# Arabidopsis thaliana MPPalpha2 – Probable mitochondrial-processing peptidase subunit alpha-2, chloroplastic/mitochondrial [O04308]

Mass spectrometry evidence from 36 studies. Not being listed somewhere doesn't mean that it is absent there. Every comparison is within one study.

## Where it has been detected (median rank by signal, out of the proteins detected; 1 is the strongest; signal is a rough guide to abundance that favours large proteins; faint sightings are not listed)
* cultured cells [rank 1300 of 5100 (2 studies)]
* root [rank 1500 of 6600 (5 studies, 1100 to 4500)]
* seedling (Arabidopsis thaliana with Actinacidiphila cocklensis) [rank 950 of 2400 (1 study)]
* seedling (Arabidopsis thaliana with Actinacidiphila bryophytorum) [rank 980 of 2400 (1 study)]
* seedling [rank 1400 of 4900 (12 studies, middle half 1000 to 1700)]
* mature pollen [rank 1300 of 3700 (1 study)]
* seed [rank 1900 of 7800 (1 study)]
* shoot [rank 2000 of 5200 (4 studies, 310 to 2600)]
* embryo [rank 1200 of 1900 (1 study)]
* leaf [rank 1700 of 3200 (5 studies, 980 to 2400)]
* whole plant [rank 2500 of 4600 (5 studies, 1400 to 3000)]
* cell suspension culture [rank 2600 of 4800 (1 study)]

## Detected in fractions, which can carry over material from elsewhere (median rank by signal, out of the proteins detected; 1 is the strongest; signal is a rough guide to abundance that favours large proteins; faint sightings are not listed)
* root, plasma membrane [rank 310 of 4800 (1 study)]
* pollen, mitochondria [rank 150 of 880 (1 study)]
* chloroplasts [rank 1100 of 3700 (1 study)]

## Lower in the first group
* heterozygous uS10c deletion vs wild type — 3-day-old Arabidopsis thaliana seedlings — 1.5× (n=3)

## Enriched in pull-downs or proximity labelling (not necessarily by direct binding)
* IMTACT affinity-purified vs crude mitochondrial fraction, flower buds — mitochondria from flower buds of Arabidopsis thaliana expressing the IMTACT construct — 2.2× (n=4)
* MTF BirA mitochondrial pull-down vs wild-type control pull-down — streptavidin pull-downs of mitochondria from Arabidopsis thaliana root cell cultures — 2.1× (n=3)
* mRACE pull-down of MTF-labelled mitochondria vs wild-type negative control, root cultures — mRACE affinity purifications from Arabidopsis thaliana root cultures — 2.1× (n=3)
* mRACE pull-down of MTF-labelled mitochondria vs wild-type negative control, seedlings — mRACE affinity purifications from seedlings of Arabidopsis thaliana — 2.1× (n=4)